## Bos taurus HDGF (Hepatoma-derived growth factor)

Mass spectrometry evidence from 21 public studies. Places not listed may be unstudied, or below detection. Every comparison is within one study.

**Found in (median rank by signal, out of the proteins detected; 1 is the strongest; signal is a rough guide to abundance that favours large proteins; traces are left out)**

• testis  rank 100 of 4400 (1 study)
• MDBK cells  rank 190 of 3100 (1 study)
• MDBK cells (Bos taurus with Caprine alphaherpesvirus 1)  rank 200 of 3100 (1 study)
• soft palate epithelial cells (Bos taurus with Foot-and-mouth disease virus)  rank 180 of 2400 (1 study)
• anterior pituitary  rank 410 of 3800 (1 study)
• corpus luteum  rank 300 of 1700 (1 study)
• arcuate nucleus  rank 500 of 4300 (1 study)
• myoblasts  rank 570 of 4800 (1 study)
• rumen epithelium  rank 510 of 3000 (1 study)
• endometrial epithelial cells  rank 400 of 1700 (1 study)
• rumen wall  rank 230 of 560 (1 study)
• vitreous humor  rank 350 of 1200 (1 study)
• kidney  rank 920 of 5200 (1 study)
• liver  rank 370 of 720 (1 study)
• milk somatic cells  rank 590 of 1500 (1 study)
• cumulus cells  rank 720 of 2100 (1 study)
• peripheral blood lymphocytes  rank 690 of 1900 (1 study)
• submandibular gland  rank 950 of 3100 (1 study)
• skeletal muscle  rank 610 of 940 (1 study)
• blastocyst  rank 1500 of 2300 (1 study)
• granulosa cells  rank 2300 of 4100 (1 study)

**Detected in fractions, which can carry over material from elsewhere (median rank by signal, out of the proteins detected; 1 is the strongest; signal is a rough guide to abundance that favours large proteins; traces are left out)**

• ovarian medulla, decellularized extracellular matrix  rank 380 of 2200 (1 study)
• oviduct, decellularized extracellular matrix  rank 570 of 2500 (1 study)
• endometrium, decellularized extracellular matrix  rank 520 of 1900 (1 study)
• ovarian cortex, decellularized extracellular matrix  rank 520 of 1900 (1 study)

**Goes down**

• culture medium of knee articular cartilage explants from 1-2-week-old calves; mechanical injury vs uninjured: 2.5-fold (n=3)
• culture medium of knee articular cartilage explants from 1-2-week-old calves; injury plus cytokines vs untreated: 2.5-fold (n=3)
• primary bovine myoblast lines derived from skeletal muscle and expanded in culture; conventional differentiation medium vs undifferentiated myoblasts in myoblast medium: 1.7-fold (n=2)